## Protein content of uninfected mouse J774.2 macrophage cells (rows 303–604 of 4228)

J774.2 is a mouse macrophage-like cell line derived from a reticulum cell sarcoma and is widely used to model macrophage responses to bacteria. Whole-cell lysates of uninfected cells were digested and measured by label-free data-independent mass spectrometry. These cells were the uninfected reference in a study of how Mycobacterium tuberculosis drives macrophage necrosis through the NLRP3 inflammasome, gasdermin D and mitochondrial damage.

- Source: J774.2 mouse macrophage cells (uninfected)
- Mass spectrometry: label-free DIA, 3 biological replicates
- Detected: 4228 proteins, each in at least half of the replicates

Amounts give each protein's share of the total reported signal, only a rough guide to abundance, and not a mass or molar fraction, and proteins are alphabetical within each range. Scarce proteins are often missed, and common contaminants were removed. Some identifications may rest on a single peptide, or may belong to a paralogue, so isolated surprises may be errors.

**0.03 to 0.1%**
- Aacs Acetoacetyl-CoA synthetase
- Aars1 Alanine--tRNA ligase, cytoplasmic
- Abhd12 Lysophosphatidylserine lipase ABHD12
- Acat2 Acetyl-CoA acetyltransferase, cytosolic
- Aco2 Aconitate hydratase, mitochondrial
- Acot7 Cytosolic acyl coenzyme A thioester hydrolase
- Acp1 Low molecular weight phosphotyrosine protein phosphatase
- Acsl4 Long-chain-fatty-acid--CoA ligase 4
- Actn4 Alpha-actinin-4
- Ahsa1 Activator of 90 kDa heat shock protein ATPase homolog 1
- Akr1a1 Aldo-keto reductase family 1 member A1
- Akr1b7 Aldo-keto reductase family 1 member B7
- Aldh2 Aldehyde dehydrogenase, mitochondrial
- Aldh9a1 4-trimethylaminobutyraldehyde dehydrogenase
- Anp32b Acidic leucine-rich nuclear phosphoprotein 32 family member B
- Anp32e Acidic leucine-rich nuclear phosphoprotein 32 family member E
- Anxa2 Annexin A2
- Anxa4 Annexin A4
- Anxa7 Annexin A7
- Ap2a1 AP-2 complex subunit alpha-1
- Apex1 DNA repair nuclease/redox regulator APEX1
- Api5 Apoptosis inhibitor 5
- Arpc1b Actin-related protein 2/3 complex subunit 1B
- Arpc2 Actin-related protein 2/3 complex subunit 2
- Arpc3 Actin-related protein 2/3 complex subunit 3
- Arrb2 Beta-arrestin-2
- Asns Asparagine synthetase [glutamine-hydrolyzing]
- Asph Aspartyl/asparaginyl beta-hydroxylase
- Atp5me ATP synthase F(0) complex subunit e, mitochondrial
- Atp5mf ATP synthase F(0) complex subunit f, mitochondrial
- Atp6v1a V-type proton ATPase catalytic subunit A
- Atp6v1b2 V-type proton ATPase subunit B, brain isoform
- B2m Beta-2-microglobulin
- Basp1 Brain acid soluble protein 1
- Blmh Bleomycin hydrolase
- Blvra Biliverdin reductase A
- Bub3 Mitotic checkpoint protein BUB3
- Bzw1 eIF5-mimic protein 2
- Ca2 Carbonic anhydrase 2
- Cacybp Calcyclin-binding protein
- Calu Calumenin
- Caprin1 Caprin-1
- Capza2 F-actin-capping protein subunit alpha-2
- Capzb F-actin-capping protein subunit beta
- Cat Catalase
- Cbx3 Chromobox protein homolog 3
- Cct2 T-complex protein 1 subunit beta
- Cct5 T-complex protein 1 subunit epsilon
- Cct7 T-complex protein 1 subunit eta
- Cd14 Monocyte differentiation antigen CD14
- Cd44 CD44 antigen
- Cmpk1 UMP-CMP kinase
- Copa Coatomer subunit alpha
- Copb2 Coatomer subunit beta'
- Coro1c Coronin-1C
- Cox4i1 Cytochrome c oxidase subunit 4 isoform 1, mitochondrial
- Cox5a Cytochrome c oxidase subunit 5A, mitochondrial
- Cox5b Cytochrome c oxidase subunit 5B, mitochondrial
- Cse1l Exportin-2
- Cstb Cystatin-B
- Ctsa Lysosomal protective protein
- Ctsb Cathepsin B
- Ctsz Cathepsin Z
- Cyb5a Cytochrome b5
- Cyc1 Cytochrome c1, heme protein, mitochondrial
- Cyrib CYFIP-related Rac1 interactor B
- Dab2 Disabled homolog 2
- Dars1 Aspartate--tRNA ligase, cytoplasmic
- Dbi Acyl-CoA-binding protein
- Ddb1 DNA damage-binding protein 1
- Ddx21 Nucleolar RNA helicase 2
- Ddx39b Spliceosome RNA helicase Ddx39b
- Dek Protein DEK
- Dhx9 ATP-dependent RNA helicase A
- Dld Dihydrolipoyl dehydrogenase, mitochondrial
- Dock7 Dedicator of cytokinesis protein 7
- Dstn Destrin
- Efhd2 EF-hand domain-containing protein D2
- Ehd4 EH domain-containing protein 4
- Eif1b Eukaryotic translation initiation factor 1b
- Eif2s2 Eukaryotic translation initiation factor 2 subunit 2
- Eif3a Eukaryotic translation initiation factor 3 subunit A
- Eif3c Eukaryotic translation initiation factor 3 subunit C
- Eif3f Eukaryotic translation initiation factor 3 subunit F
- Eif3j1/Eif3j2 Eukaryotic translation initiation factor 3 subunit J-A
- Eif3l Eukaryotic translation initiation factor 3 subunit L
- Eif3m Eukaryotic translation initiation factor 3 subunit M
- Eif4b Eukaryotic translation initiation factor 4B
- Eif4g1 Eukaryotic translation initiation factor 4 gamma 1
- Eif4h Eukaryotic translation initiation factor 4H
- Eif6 Eukaryotic translation initiation factor 6
- Elob Elongin-B
- Eno2 Gamma-enolase
- Eprs1 Bifunctional glutamate/proline--tRNA ligase
- Etf1 Eukaryotic peptide chain release factor subunit 1
- Etfa Electron transfer flavoprotein subunit alpha, mitochondrial
- Etfb Electron transfer flavoprotein subunit beta
- Ewsr1 RNA-binding protein EWS
- Fabp5 Fatty acid-binding protein 5
- Fasn Fatty acid synthase
- Fen1 Flap endonuclease 1
- Fkbp1a Peptidyl-prolyl cis-trans isomerase FKBP1A
- Fkbp2 Peptidyl-prolyl cis-trans isomerase FKBP2
- Flna Filamin-A
- Fmnl1 Formin-like protein 1
- G6pdx Glucose-6-phosphate 1-dehydrogenase X
- Ganab Neutral alpha-glucosidase AB
- Gars1 Glycine--tRNA ligase
- Glo1 Lactoylglutathione lyase
- Glrx Glutaredoxin-1
- Glrx3 Glutaredoxin-3
- Glud1 Glutamate dehydrogenase 1, mitochondrial
- Gpn2 GPN-loop GTPase 2
- Gramd4 GRAM domain-containing protein 4
- Grn Progranulin
- Gsr Glutathione reductase, mitochondrial
- Gsto1 Glutathione S-transferase omega-1
- H1-2 Histone H1.2
- H2-D1 H-2 class I histocompatibility antigen, D-D alpha chain
- H2-K1 H-2 class I histocompatibility antigen, K-D alpha chain
- H2az1/H2az2 Histone H2A.Z
- Hcls1 Hematopoietic lineage cell-specific protein
- Hdgf Hepatoma-derived growth factor
- Hnrnpc Heterogeneous nuclear ribonucleoproteins C1/C2
- Hnrnpdl Heterogeneous nuclear ribonucleoprotein D-like
- Hnrnpf Heterogeneous nuclear ribonucleoprotein F
- Hnrnph1 Heterogeneous nuclear ribonucleoprotein H
- Hnrnpul2 Heterogeneous nuclear ribonucleoprotein U-like protein 2
- Hprt1 Hypoxanthine-guanine phosphoribosyltransferase
- Hspa4 Heat shock 70 kDa protein 4
- Hyou1 Hypoxia up-regulated protein 1
- Iars1 Isoleucine--tRNA ligase, cytoplasmic
- Idh3a Isocitrate dehydrogenase [NAD] subunit alpha, mitochondrial
- Ifitm3 Interferon-induced transmembrane protein 3
- Impdh2 Inosine-5'-monophosphate dehydrogenase 2
- Ipo5 Importin-5
- Itgam Integrin alpha-M
- Itgb2 Integrin beta-2
- Jpt2 Jupiter microtubule associated homolog 2
- Khdrbs1 KH domain-containing, RNA-binding, signal transduction-associated protein 1
- Kpnb1 Importin subunit beta-1
- Lamp2 Lysosome-associated membrane glycoprotein 2
- Lars1 Leucine--tRNA ligase, cytoplasmic
- Lasp1 LIM and SH3 domain protein 1
- Lbr Delta(14)-sterol reductase LBR
- Lig1 DNA ligase 1
- Lmnb1 Lamin-B1
- Lpxn Leupaxin
- Lsm3 U6 snRNA-associated Sm-like protein LSm3
- M6pr Cation-dependent mannose-6-phosphate receptor
- Mbnl1 Muscleblind-like protein 1
- Mcm2 DNA replication licensing factor MCM2
- Mcm4 DNA replication licensing factor MCM4
- Mcm5 DNA replication licensing factor MCM5
- Mcm6 DNA replication licensing factor MCM6
- Mpp1 55 kDa erythrocyte membrane protein
- Mtap S-methyl-5'-thioadenosine phosphorylase
- Mthfd1 C-1-tetrahydrofolate synthase, cytoplasmic
- Mthfd2 Bifunctional methylenetetrahydrofolate dehydrogenase/cyclohydrolase, mitochondrial
- Mtpn Myotrophin
- Mybbp1a Myb-binding protein 1A
- Myo1e Unconventional myosin-Ie
- Naa15 N-alpha-acetyltransferase 15, NatA auxiliary subunit
- Nap1l4 Nucleosome assembly protein 1-like 4
- Nars1 Asparagine--tRNA ligase, cytoplasmic
- Ncf2 Neutrophil cytosol factor 2
- Ncf4 Neutrophil cytosol factor 4
- Ndufab1 Acyl carrier protein, mitochondrial
- Nmt1 Glycylpeptide N-tetradecanoyltransferase 1
- Nolc1 Nucleolar and coiled-body phosphoprotein 1
- Nono Non-POU domain-containing octamer-binding protein
- Nsf Vesicle-fusing ATPase
- Nudt5 ADP-sugar pyrophosphatase
- Nutf2 Nuclear transport factor 2
- Oat Ornithine aminotransferase, mitochondrial
- Ola1 Obg-like ATPase 1
- Ostf1 Osteoclast-stimulating factor 1
- Pa2g4 Proliferation-associated protein 2G4
- Paics Bifunctional phosphoribosylaminoimidazole carboxylase/phosphoribosylaminoimidazole succinocarboxamide synthetase
- Parp1 Poly [ADP-ribose] polymerase 1
- Pck2 Phosphoenolpyruvate carboxykinase [GTP], mitochondrial
- Pdcd6ip Programmed cell death 6-interacting protein
- Pdia4 Protein disulfide-isomerase A4
- Pdia6 Protein disulfide-isomerase A6
- Pebp1 Phosphatidylethanolamine-binding protein 1
- Phb2 Prohibitin-2
- Pla2g4a Cytosolic phospholipase A2
- Pls3 Plastin-3
- Ppa1 Inorganic pyrophosphatase
- Ppid Peptidyl-prolyl cis-trans isomerase D
- Ppp1ca Serine/threonine-protein phosphatase PP1-alpha catalytic subunit
- Ppp1cc Serine/threonine-protein phosphatase PP1-gamma catalytic subunit
- Ppp2ca Serine/threonine-protein phosphatase 2A catalytic subunit alpha isoform
- Prdx3 Thioredoxin-dependent peroxide reductase, mitochondrial
- Prdx5 Peroxiredoxin-5, mitochondrial
- Prkar1a cAMP-dependent protein kinase type I-alpha regulatory subunit
- Prpf19 Pre-mRNA-processing factor 19
- Prps1 Ribose-phosphate pyrophosphokinase 1
- Psma1 Proteasome subunit alpha type-1
- Psma3 Proteasome subunit alpha type-3
- Psma5 Proteasome subunit alpha type-5
- Psmb1 Proteasome subunit beta type-1
- Psmb6 Proteasome subunit beta type-6
- Psmb8 Proteasome subunit beta type-8
- Psmc2 26S proteasome regulatory subunit 7
- Psmc3 26S proteasome regulatory subunit 6A
- Psmd11 26S proteasome non-ATPase regulatory subunit 11
- Psmd14 26S proteasome non-ATPase regulatory subunit 14
- Psmd4 26S proteasome non-ATPase regulatory subunit 4
- Psmd5 26S proteasome non-ATPase regulatory subunit 5
- Psme2 Proteasome activator complex subunit 2
- Psmg2 Proteasome assembly chaperone 2
- Ptms Parathymosin
- Ptprc Receptor-type tyrosine-protein phosphatase C
- Puf60 Poly(U)-binding-splicing factor PUF60
- Rab14 Ras-related protein Rab-14
- Rab5c Ras-related protein Rab-5C
- Ranbp1 Ran-specific GTPase-activating protein
- Rars1 Arginine--tRNA ligase, cytoplasmic
- Rbbp7 Histone-binding protein RBBP7
- Rbm3 RNA-binding protein 3
- Rhoc Rho-related GTP-binding protein RhoC
- Rhog Rho-related GTP-binding protein RhoG
- Rnpep Aminopeptidase B
- Rpa1 Replication protein A 70 kDa DNA-binding subunit
- Rpl28 Large ribosomal subunit protein eL28
- Rpl37a Large ribosomal subunit protein eL43
- Rpn1 Dolichyl-diphosphooligosaccharide--protein glycosyltransferase subunit 1
- Rpn2 Dolichyl-diphosphooligosaccharide--protein glycosyltransferase subunit 2
- Rps15 Small ribosomal subunit protein uS19
- Rps29 Small ribosomal subunit protein uS14
- Rrm1 Ribonucleoside-diphosphate reductase large subunit
- Rtn4 Reticulon-4
- Ruvbl1 RuvB-like 1
- Ruvbl2 RuvB-like 2
- Sae1 SUMO-activating enzyme subunit 1
- Samhd1 Deoxynucleoside triphosphate triphosphohydrolase SAMHD1
- Sarnp SAP domain-containing ribonucleoprotein
- Sars1 Serine--tRNA ligase, cytoplasmic
- Sdhb Succinate dehydrogenase [ubiquinone] iron-sulfur subunit, mitochondrial
- Serpinb6 Serpin B6
- Sf3b3 Splicing factor 3B subunit 3
- Sh3bgrl Adapter Sh3bgrl
- Slc25a4 ADP/ATP translocase 1
- Snrpd3 Small nuclear ribonucleoprotein Sm D3
- Snrpg Small nuclear ribonucleoprotein G
- Snu13 NHP2-like protein 1
- Snx1 Sorting nexin-1
- Snx2 Sorting nexin-2
- Snx3 Sorting nexin-3
- Spr Sepiapterin reductase
- Srsf6 Serine/arginine-rich splicing factor 6
- Srsf7 Serine/arginine-rich splicing factor 7
- Ssb Lupus La protein homolog
- Ssr1 Translocon-associated protein subunit alpha
- St13 Hsc70-interacting protein
- Suclg1 Succinate--CoA ligase [ADP/GDP-forming] subunit alpha, mitochondrial
- Sumo3 Small ubiquitin-related modifier 3
- Swap70 Switch-associated protein 70
- Tardbp TAR DNA-binding protein 43
- Tars1 Threonine--tRNA ligase 1, cytoplasmic
- Tecr Very-long-chain enoyl-CoA reductase
- Timm13 Mitochondrial import inner membrane translocase subunit Tim13
- Tmed9 Transmembrane emp24 domain-containing protein 9
- Tmpo Lamina-associated polypeptide 2, isoforms alpha/zeta
- Tpd52 Tumor protein D52
- Trim28 Transcription intermediary factor 1-beta
- Tubb2b Tubulin beta-2B chain
- Twf1 Twinfilin-1
- Txndc17 Thioredoxin domain-containing protein 17
- Txnl1 Thioredoxin-like protein 1
- Uap1l1 UDP-N-acetylhexosamine pyrophosphorylase-like protein 1
- Uba1 Ubiquitin-like modifier-activating enzyme 1
- Uba2 SUMO-activating enzyme subunit 2
- Ube2d3 Ubiquitin-conjugating enzyme E2 D3
- Ube2i SUMO-conjugating enzyme UBC9
- Ugt1a7 UDP-glucuronosyltransferase 1A7
- Uqcrc1 Cytochrome b-c1 complex subunit 1, mitochondrial
- Vapa Vesicle-associated membrane protein-associated protein A
- Vapb Vesicle-associated membrane protein-associated protein B
- Vars1 Valine--tRNA ligase
- Vdac1 Non-selective voltage-gated ion channel VDAC1
- Vdac3 Non-selective voltage-gated ion channel VDAC3
- Vwa5a von Willebrand factor A domain-containing protein 5A
- Xpo1 Exportin-1
- Yars1 Tyrosine--tRNA ligase, cytoplasmic
- Zgrf1 5'-3' DNA helicase ZGRF1

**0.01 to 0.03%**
- Acaa1a 3-ketoacyl-CoA thiolase A, peroxisomal
- C1qbp Complement component 1 Q subcomponent-binding protein, mitochondrial
- Cd9 CD9 antigen
- Cdc37 Hsp90 co-chaperone Cdc37
- Cox6c Cytochrome c oxidase subunit 6C
- Cycs Cytochrome c, somatic
- Gigyf2 GRB10-interacting GYF protein 2
- H1-0 Histone H1.0
- Prdx4 Peroxiredoxin-4
- Prkcsh Glucosidase 2 subunit beta
- Psmc1 26S proteasome regulatory subunit 4
- Psmd8 26S proteasome non-ATPase regulatory subunit 8
- Snrpb/Snrpn Small nuclear ribonucleoprotein-associated protein B
- Tcof1 Treacle protein
- Vps4b Vacuolar protein sorting-associated protein 4B